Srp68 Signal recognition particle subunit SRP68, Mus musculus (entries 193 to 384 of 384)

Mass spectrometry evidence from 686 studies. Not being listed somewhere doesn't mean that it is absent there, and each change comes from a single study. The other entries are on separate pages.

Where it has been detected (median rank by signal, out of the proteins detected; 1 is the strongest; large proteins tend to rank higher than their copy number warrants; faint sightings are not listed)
- immortalized bone marrow-derived macrophages — rank 1600 of 4400 (5 studies, 760 to 1700)
- splenic red pulp macrophages — rank 1900 of 6400 (1 study)
- granulosa cells — rank 1400 of 3200 (1 study)
- calvarial osteoblasts — rank 1700 of 4800 (1 study)
- marginal zone B cells — rank 1700 of 4900 (1 study)
- splenic marginal zone B cells — rank 1700 of 4900 (1 study)
- abscess interface (Mus musculus with Staphylococcus aureus) — rank 1100 of 2200 (1 study)
- J774A.1 cells — rank 1800 of 5900 (1 study)
- forepaw — rank 1400 of 3500 (1 study)
- forearm bone — rank 1900 of 6400 (1 study)
- cerebral cortex — rank 1800 of 5600 (12 studies, middle half 1500 to 2500)
- kidney — rank 1800 of 5200 (22 studies, middle half 1500 to 2200)
- cortical cultures — rank 1600 of 4200 (1 study)
- retina — rank 1600 of 4500 (11 studies, middle half 1300 to 2000)
- round spermatids — rank 1900 of 6100 (2 studies, 1300 to 2600)
- femur — rank 1900 of 6200 (1 study)
- blastocyst — rank 1600 of 4300 (4 studies, 1300 to 2500)
- cecum — rank 1600 of 4200 (1 study)
- Hoxb8-derived macrophages — rank 1800 of 5100 (2 studies, 1200 to 2400)
- nucleus pulposus — rank 1600 of 4300 (1 study)
- lens — rank 1400 of 3100 (2 studies)
- pluripotent stem cells — rank 2100 of 7000 (1 study)
- cortical cultures (Mus musculus with Human alphaherpesvirus 1) — rank 1600 of 4100 (1 study)
- epididymal white adipose tissue — rank 1900 of 5500 (4 studies, 880 to 2500)
- large intestine — rank 2200 of 7300 (1 study)
- Y1 cells — rank 1500 of 3400 (1 study)
- pelvis — rank 2000 of 6100 (1 study)
- visceral adipose tissue — rank 2000 of 6300 (2 studies, 1700 to 2400)
- intestinal epithelial cells — rank 2200 of 7300 (1 study)
- LSK hematopoietic stem and progenitor cells — rank 1000 of 1500 (1 study)
- colon (Mus musculus with Citrobacter rodentium) — rank 1800 of 4700 (1 study)
- small intestine — rank 2000 of 6000 (2 studies, 1200 to 2900)
- pulmonary artery smooth muscle cells — rank 1200 of 2200 (1 study)
- bone marrow neutrophils — rank 1700 of 4000 (3 studies, 1000 to 2000)
- olfactory bulb — rank 1900 of 5200 (2 studies, 1400 to 2400)
- brain endothelial cells — rank 1700 of 4300 (5 studies, 1300 to 2300)
- hippocampal CA pyramidal cell layer — rank 1600 of 3800 (1 study)
- monocytic MDSCs — rank 1100 of 1900 (1 study)
- C2C12 myotubes — rank 1600 of 3700 (4 studies, 1400 to 2100)
- lymph node fibroblastic reticular cells — rank 1400 of 2800 (1 study)
- spleen T cells — rank 1500 of 3300 (1 study)
- lung tumor-derived cells — rank 1200 of 1800 (1 study)
- lung — rank 2100 of 5800 (17 studies, middle half 1700 to 2400)
- oocytes and preimplantation embryos — rank 1400 of 2600 (1 study)
- cortical GFP-negative cells — rank 1700 of 3900 (2 studies, 1500 to 1900)
- NCU10K cells — rank 1600 of 3600 (1 study)
- mesangial cells — rank 1600 of 3500 (1 study)
- gonadal adipose tissue — rank 2200 of 6400 (1 study)
- quadriceps muscle — rank 1800 of 4200 (2 studies, 1700 to 1900)
- kidney abscess (Mus musculus with Staphylococcus aureus) — rank 1300 of 2100 (1 study)
- dentate gyrus granule cell layer — rank 1700 of 3700 (1 study)
- small intestine epithelium — rank 1800 of 4200 (2 studies, 1600 to 2000)
- glomerulus — rank 2000 of 5100 (4 studies, 1800 to 2500)
- right ventricle — rank 2000 of 4900 (3 studies, 1800 to 3300)
- RIL-175 cells — rank 1200 of 1900 (1 study)
- sciatic nerve — rank 2300 of 6400 (5 studies, 950 to 2700)
- cardiomyocytes — rank 2200 of 5800 (2 studies, 1300 to 3000)
- embryo — rank 2100 of 5400 (2 studies, 880 to 3400)
- TtT/GF cells — rank 1300 of 2000 (1 study)
- calvaria — rank 2000 of 4600 (1 study)
- subcutaneous white adipose tissue — rank 2300 of 6100 (3 studies)
- astrocytes — rank 2400 of 6800 (2 studies, 1800 to 3100)
- brain — rank 2200 of 5800 (35 studies, middle half 1600 to 2500)
- brown adipose tissue — rank 2000 of 4700 (8 studies, middle half 1500 to 2400)
- oocytes — rank 1800 of 3700 (3 studies, 1000 to 1800)
- skeletal muscle — rank 1900 of 3800 (7 studies, 1100 to 3100)
- cerebellum — rank 2300 of 5700 (8 studies, middle half 2000 to 2600)
- peritoneal mast cells — rank 2100 of 4700 (1 study)
- hippocampus — rank 2100 of 4800 (30 studies, middle half 1800 to 2700)
- kidney (Mus musculus with Mouse kidney parvovirus) — rank 1400 of 2100 (1 study)
- heart — rank 2100 of 4500 (18 studies, middle half 1700 to 2700)
- muscle — rank 1800 of 3500 (2 studies, 1500 to 2200)
- GT1-7 cells — rank 1900 of 3700 (1 study)
- brainstem — rank 2200 of 5000 (2 studies, 2000 to 2400)
- soleus muscle — rank 2200 of 4900 (4 studies, 1700 to 2400)
- nucleus accumbens — rank 2300 of 5400 (1 study)
- pancreatic cancer cells — rank 2700 of 7100 (1 study)
- hypothalamus — rank 2500 of 6200 (6 studies, 1600 to 3300)
- gonadal white adipocytes — rank 2800 of 7600 (1 study)
- striatum — rank 2400 of 5700 (7 studies, 1000 to 3700)
- Hepa 1-6 cells — rank 2600 of 6100 (2 studies, 2300 to 2900)
- lens fiber cells — rank 1600 of 2300 (1 study)
- tendon — rank 1800 of 3000 (2 studies, 1200 to 2400)
- jejunum — rank 2500 of 5400 (3 studies, 1000 to 3400)
- corpus callosum — rank 2400 of 5100 (2 studies, 1700 to 3100)
- spinal cord — rank 2600 of 5300 (2 studies, 1900 to 3300)
- peripheral nerve — rank 1900 of 2900 (1 study)
- aorta — rank 2400 of 4600 (2 studies, 1900 to 3000)
- tibialis anterior muscle — rank 2000 of 3000 (1 study)
- left ventricle — rank 2500 of 4900 (4 studies, 2000 to 3300)
- cortex — rank 2800 of 5400 (2 studies, 2700 to 2900)
- liver-recruited macrophages — rank 2600 of 4600 (1 study)
- circle of Willis — rank 2400 of 4000 (1 study)
- adipose tissue — rank 3200 of 6500 (1 study)
- muscle-tendon junction — rank 2300 of 3400 (1 study)
- cortico-hippocampal neurons — rank 2500 of 3800 (1 study)
- late 2-cell embryo — rank 3100 of 5200 (2 studies, 3000 to 3200)
- MII oocytes — rank 3400 of 5200 (2 studies, 3200 to 3500)
- late 1-cell embryo — rank 3400 of 5200 (2 studies, 3300 to 3500)

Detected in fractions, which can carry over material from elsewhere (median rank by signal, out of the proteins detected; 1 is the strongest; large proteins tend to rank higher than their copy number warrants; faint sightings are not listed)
- liver, post-nuclear supernatant — rank 390 of 3800 (1 study)
- bone marrow-derived dendritic cells, phagosomes — rank 340 of 2300 (1 study)
- neocortex, polysomes — rank 400 of 2000 (1 study)
- C2C12 cells, cytoplasm — rank 760 of 6900 (1 study)
- bone marrow, cytoplasm — rank 820 of 7300 (1 study)
- J774 macrophages, light membranes — rank 580 of 3100 (1 study)
- induced regulatory T cells, cell surface — rank 520 of 2400 (1 study)
- liver, extracellular matrix — rank 580 of 2800 (1 study)
- spleen, integral membranes — rank 510 of 2200 (1 study)
- liver, cytoplasm — rank 900 of 6600 (1 study)
- primary myoblasts, cytoplasm — rank 710 of 3800 (1 study)
- stem cells, chromatin — rank 810 of 4300 (1 study)
- embryonic stem cells, nuclear extract — rank 640 of 2700 (1 study)
- brain, pericentric heterochromatin — rank 670 of 2800 (1 study)
- embryonic fibroblasts, membranes — rank 770 of 3700 (1 study)
- small intestinal epithelial cells, cytosol — rank 920 of 4900 (1 study)
- iKras PDAC cells, RNA-bound proteins (OOPS interface) — rank 680 of 2600 (1 study)
- hepatic stellate cells, cytosol — rank 790 of 3100 (1 study)
- heart left ventricle, soluble fraction — rank 920 of 3800 (1 study)
- mesothelial cells, cytosol — rank 980 of 4200 (1 study)
- pancreas, soluble fraction — rank 980 of 4000 (1 study)
- embryonic stem cells, cytosol — rank 900 of 3300 (1 study)
- embryonic stem cells, nucleus — rank 1200 of 5400 (2 studies, 940 to 1400)
- bone marrow, membranes — rank 1500 of 8500 (1 study)
- brown adipose tissue, mitochondria — rank 1200 of 4300 (1 study)
- liver, nuclear extract — rank 1500 of 6500 (1 study)
- mesothelial cells, membranes — rank 1500 of 6000 (1 study)
- brain endothelial cells, extracellular vesicles — rank 1400 of 4900 (1 study)
- pluripotent stem cells, chromatin — rank 1500 of 5600 (1 study)
- cortical neuron soma, soma — rank 1600 of 5800 (1 study)
- brain microvessels, microvascular fragments — rank 2200 of 9100 (1 study)
- cerebral cortex, synaptoneurosomes — rank 2500 of 8600 (1 study)

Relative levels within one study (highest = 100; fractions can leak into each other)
- spleen 100, liver 61, kidney 52, cerebellum 48, down to heart 26
- liver 100, kidney 48, brain 35
- intestinal crypt (Paneth cell-enriched) 100, intestinal villus 44, intestinal smooth muscle 14
- thymus 100, spleen 51, kidney 17, lung 16
- blastocyst 100, morula 60, 8-cell embryo 57, late 2-cell embryo 54, down to late 1-cell embryo 46
- liver 100, kidney 64, brain 43
- bone marrow 100, liver 94, small intestine 88, stomach 77, down to heart 26
- dorsal root ganglion 100, paw skin 95, sciatic nerve 44, dorsal spinal cord 36
- fractions of 4T1 cells: large extracellular vesicles 100, blebbisomes 76, small extracellular vesicles 63, 2800 g pellet 40, down to motile vesicles 7

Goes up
- aorta arch of adult male Ldlr-/- mice; high-fat diet vs normal chow diet: 2.2-fold (n=5)
- blastocysts from C57BL/6J female x PWK/PhJ male mice, cultured in vitro from 8-cell embryos vs full-grown oocytes of C57BL/6J female mice; blastocyst vs full-grown oocyte: 2-fold (n=2)
- single pre-implantation mouse embryos; FOXO inhibitor vs none, both under mTOR inhibitor for 5 days: 1.6-fold (n=4)
- epididymal visceral white adipose tissue of mice; 4 weeks high-fat diet then 4 weeks chow vs 8 weeks regular chow: 2.1-fold (n=5)
- medium conditioned for 24 h by gonadal white adipose tissue adipocytes from high-fat-diet-fed mice; medium from Atg7 knockout adipocytes vs medium from wild type adipocytes, both on high-fat diet: 1.7-fold (n=4)
- mitochondria isolated from liver of adult C3H/HeJ mice; DEN-induced tumor vs saline-treated liver: 2.2-fold (n=8)
- mitochondria isolated from liver of adult C3H/HeJ mice; DEN-induced tumor vs nontumor tissue of DEN-treated mice: 4.2-fold (n=9)
- liver of Ldlr-deficient mice; high-fat diet vs regular chow diet, 6 months: 1.8-fold (n=6)
- oocyte-like cells (mini-oocytes) induced in culture from mouse embryonic stem cells vs fully grown oocytes collected from ovaries of mice; 4F mini-oocytes (day 21) vs in vivo fully grown oocytes: 2.7-fold (n=3)
- oocyte-like cells (mini-oocytes) induced in culture from mouse embryonic stem cells vs fully grown oocytes collected from ovaries of mice; 8F mini-oocytes (day 21) vs in vivo fully grown oocytes: 2.9-fold (n=3)
- primary hepatocytes isolated from liver of adult male C57BL/6NTac mice and 2D-cultured vs liver of adult male C57BL/6NTac mice; 24 h 2D culture of primary hepatocytes vs whole liver: 2.6-fold (n=8)
- flow-sorted splenic CD4+ T cells from Plasmodium chabaudi-infected mice at day 6 of infection; activated (CD11a-positive) vs control (CD11a-negative) CD4+ T cells, in wild-type mice: 1.6-fold (n=3)
- flow-sorted splenic CD4+ T cells from Plasmodium chabaudi-infected mice at day 6 of infection; activated (CD11a-positive) vs control (CD11a-negative) CD4+ T cells, in P2rx7 knockout mice: 1.7-fold (n=3)
- visceral white adipose tissue of adult male C57BL/6 mice; high-fat diet vs control diet: 1.5-fold (n=6)

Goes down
- secreted proteins in concentrated culture supernatant of mouse 9091 pancreatic cancer cells; trametinib plus nintedanib (3 days) vs untreated: 1.6-fold (n=3)
- cortex and hippocampus of mouse brain; Lamp2a knockout vs wild type: 1.9-fold (n=3)
- interscapular brown adipose tissue of mice; high-fat diet vs normal chow diet: 1.3-fold (n=4)
- decellularized extracellular matrix of colon from mice; DSS colitis day 10 vs healthy: 2.5-fold (n=5)
- ribosome-associated proteins enriched by RAPIDASH from mouse E14 embryonic stem cells vs ribosome-containing sucrose cushion pellet from mouse E14 embryonic stem cells; RAPIDASH eluate vs sucrose cushion pellet: 1.6-fold (n=3)
- liver of mice; liver-specific Lonp1 knockout vs wild type: 1.7-fold (n=3)
- cytoplasmic fraction of livers from 3-month-old C57BL/6 mice; hepatocyte-specific Atg7 knockout vs control: 1.6-fold
- oocytes isolated from mouse ovaries; postnatal day 5 vs day 2: 1.7-fold (n=6)

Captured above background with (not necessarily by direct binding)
- immunoprecipitates from the cytoplasmic fraction of mouse B16 melanoma cells; anti-EZH2 pull-down vs IgG control: quantified only in EZH2 IP (n=3)
- streptavidin pull-downs of biotinylated proteins from mouse cortical neurons; PSD95 turboID vs no turboID: quantified only in PSD95 turboID (n=2)
- streptavidin pull-downs from L3-L5 dorsal root ganglia of adult mice fed biotin water; Advillin-Cre TurboID vs Cre-negative control, both given biotin water: 4.9-fold (n=8)
- streptavidin pull-downs of BirA*-fusion proximity labeling in mouse embryonic fibroblasts (MEFs); BirA*-Roquin-1 pull-down vs BirA* alone: 2.3-fold (n=4)
- streptavidin pull-downs of biotinylated proteins from mouse im-PSC-C2 pancreatic fibroblasts; BirA*-FAK proximity labelling vs BirA* control: quantified only in FAK bait (n=3)
- streptavidin pull-downs with biotinylated RNA oligonucleotides from lysate of mouse NSC-34 cells; Biotin-pd7SK pull-down vs scrambled Biotin-scr control: 2.7-fold (n=3)
- streptavidin pull-downs of APEX2-biotinylated proteins from the substantia nigra pars compacta of adult mice with Anxa1-Cre-targeted dopamine neurons; Anxa1-Cre APEX2 pull-down vs Cre-negative control, Lrrk2 G2019S vehicle: 6.3-fold (n=3)

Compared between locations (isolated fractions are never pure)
- extracellular vesicles from mouse 4T1 breast cancer cells; MoVes vs small EVs: 5-fold lower (n=3)
- extracellular vesicles from mouse 4T1 breast cancer cells; MoVes vs large EVs: 9.6-fold lower (n=3)
- Mus musculus; dorsal spinal cord vs dorsal root ganglia: 2.8-fold lower (n=6)
- laser-capture microdissected regions of mouse small intestine; crypt region (Paneth cell-enriched) vs villi: 2.2-fold higher (n=3)
- laser-capture microdissected regions of mouse small intestine; crypt region (Paneth cell-enriched) vs smooth muscle: 7.5-fold higher (n=3)
- Mus musculus; kidney vs brain: 1.3-fold higher (n=2)
- Mus musculus; kidney vs brain: 1.5-fold higher (n=2)
- Mus musculus nuclear extract; kidney vs liver, ZT4: 2.8-fold lower (n=3)
- Mus musculus nuclear extract; kidney vs liver, ZT7: 2.4-fold lower (n=3)
- Mus musculus; liver vs brain: 2.8-fold higher (n=2)
- Mus musculus; liver vs brain: 2.3-fold higher (n=2)
- Mus musculus nuclear extract; lung vs liver, ZT7: 2.8-fold lower (n=3)
- mouse neural stem cells; nucleus vs whole cell input: 1.7-fold lower (n=4)
- Mus musculus; sorted mast cells vs total peritoneal exudate cells: 2.3-fold lower (n=6)
- Mus musculus; outer nuclear layer vs photoreceptor segments, in control mice: 1.5-fold lower (n=6)
- Mus musculus; epithelial cell-enriched fraction vs whole jejunum tissue: 1.9-fold lower (n=9)
- Mus musculus T-cell blasts; TIS vs parental cell lysate: 12-fold lower (n=3)
- Mus musculus T-cell blasts; exosomes vs parental cell lysate: 2.6-fold lower (n=3)
- Mus musculus T-cell blasts; exosomes vs parental cell lysate: 1.7-fold lower (n=3)
- Mus musculus; thymus vs spleen: 1.7-fold higher (n=3)

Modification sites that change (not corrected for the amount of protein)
- S266 phosphorylation (Q8BMA6): ULK1/ULK2 double knockout mouse embryonic fibroblasts; human ULK1 re-expression vs vector control, both starved in HBSS: 2-fold higher (n=5)
- S625 phosphorylation (Q8BMA6): ULK1/ULK2 double knockout mouse embryonic fibroblasts; human ULK1 re-expression vs vector control, both starved in HBSS: 1.9-fold higher (n=5)
- Y363 phosphotyrosine (Q8BMA6): mouse NMuMG mammary epithelial cells stably expressing the indicated construct; Fgfr2 lacking exon 18 vs full-length Fgfr2: 1.9-fold higher (n=3)